## PRNP (Major prion protein homolog) in Gallus gallus

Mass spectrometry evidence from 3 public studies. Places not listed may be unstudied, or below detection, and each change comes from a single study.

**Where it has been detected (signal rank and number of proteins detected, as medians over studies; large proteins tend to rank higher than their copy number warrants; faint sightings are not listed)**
- brain | no. 1500 of 6300 (1 study)
- bursa of Fabricius (Gallus gallus with Reticuloendotheliosis virus) | no. 2000 of 5600 (1 study)

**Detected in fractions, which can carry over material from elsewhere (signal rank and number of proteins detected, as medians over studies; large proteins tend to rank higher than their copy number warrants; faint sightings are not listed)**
- pectoralis major muscle, sarcoplasmic reticulum | no. 360 of 1700 (1 study)